**Znf704 (Zinc finger protein 704) in Mus musculus [Q9ERQ3]**

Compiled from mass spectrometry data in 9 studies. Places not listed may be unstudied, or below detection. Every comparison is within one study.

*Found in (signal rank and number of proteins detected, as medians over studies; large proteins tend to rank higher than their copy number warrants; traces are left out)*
  inhibitory forebrain neurons — rank 2500 of 3800 (1 study)
  cortical neurons — rank 5700 of 8600 (1 study)
  primary neurons — rank 6100 of 9200 (1 study)

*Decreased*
  mouse embryonic stem cells (E14TG2a) differentiated towards epiblast-like cells | 48 h of epiblast-like cell induction vs untreated | quantified only in 0 min (n=4)
  mouse embryonic stem cells (E14TG2a) differentiated towards epiblast-like cells | 72 h of epiblast-like cell induction vs untreated | quantified only in 0 min (n=4)

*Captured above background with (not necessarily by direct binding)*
  biotin-phenol proximity-labeled streptavidin pull-downs from AAV-infected primary mouse cortical neurons | APEX2-CDK3 proximity labeling vs control AAV | 12× (n=3)

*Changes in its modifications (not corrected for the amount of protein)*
  S232 phosphorylation (Q9ERQ3): mouse Ba/F3 pro-B cells expressing JAK2 V617F | Ybx1 shRNA knockdown vs non-targeting shRNA | 3.2× higher (n=4)
  S410 phosphorylation (Q9ERQ3): mouse Ba/F3 cells expressing FLT3-ITD with the insertion in the juxtamembrane domain | quizartinib (24 h) vs untreated | 2× higher (n=4)
  S447 phosphorylation (Q9ERQ3): mouse Ba/F3 pro-B cells expressing JAK2 V617F | Ybx1 shRNA knockdown vs non-targeting shRNA | 1.9× higher (n=4)
  S447 phosphorylation (Q9ERQ3): ULK1/ULK2 double knockout mouse embryonic fibroblasts | HBSS starvation (1 h) vs fed DMEM, in ULK1-re-expressing cells | 5× lower (n=5)
  T88 phosphorylation (Q9ERQ3): Erk1-knockout, Erk2-null mouse embryonic stem cells expressing analogue-sensitive Erk2 Q103A and inducible cRAF-ErT2 | 4OHT induction of cRAF-ErT2 (2 h) vs non-induced, both with DMSO | 3.6× higher (n=3)